# PLC7 (Phosphoinositide phospholipase C 7), Arabidopsis thaliana [Q9LY51]

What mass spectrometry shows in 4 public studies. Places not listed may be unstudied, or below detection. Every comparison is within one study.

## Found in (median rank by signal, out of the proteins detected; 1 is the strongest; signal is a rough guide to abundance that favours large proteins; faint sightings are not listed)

• root: rank 4000 of 7600 (3 studies, 2900 to 5100)

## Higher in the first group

• carbon starvation vs control with carbon — Arabidopsis thaliana Col-0 plants — 1.5-fold (n=4)
• nitrogen starvation vs control with nitrogen, in atg5 knockout — Arabidopsis thaliana plants — 2.1-fold (n=4)
• carbon starvation vs control with carbon, in atg7 knockout — Arabidopsis thaliana plants — 2.2-fold (n=4)
• carbon starvation vs control with carbon, in atg8 nine-gene mutant — Arabidopsis thaliana plants — 2.4-fold (n=4)

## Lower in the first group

• 10 mM KNO3 vs 1 mM KNO3, in Col-0 wild type — roots of 11-day-old Arabidopsis thaliana seedlings — 3.4-fold (n=4)
• 10 mM KNO3 vs 1 mM KNO3, in anac mutant — roots of 11-day-old Arabidopsis thaliana seedlings — 2.7-fold (n=3)